**pvalb7, Parvalbumin-7 in Danio rerio**

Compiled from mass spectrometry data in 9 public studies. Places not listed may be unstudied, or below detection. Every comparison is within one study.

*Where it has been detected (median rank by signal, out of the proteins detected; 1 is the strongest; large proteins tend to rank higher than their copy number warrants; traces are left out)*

  brain | rank 18 of 800 (1 study)
  telencephalon | rank 110 of 420 (2 studies, 6 to 200)
  atrium | rank 660 of 5300 (1 study)
  tectum and habenula | rank 250 of 720 (1 study)
  larva | rank 770 of 6000 (1 study)
  eye | rank 810 of 2700 (1 study)
  liver | rank 470 of 700 (1 study)
  larval trunk | rank 1400 of 5700 (1 study)
  ventricle | rank 2600 of 5000 (1 study)

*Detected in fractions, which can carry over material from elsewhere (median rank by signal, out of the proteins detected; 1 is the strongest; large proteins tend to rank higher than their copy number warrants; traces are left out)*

  skeletal muscle, mitochondria | rank 89 of 1100 (1 study)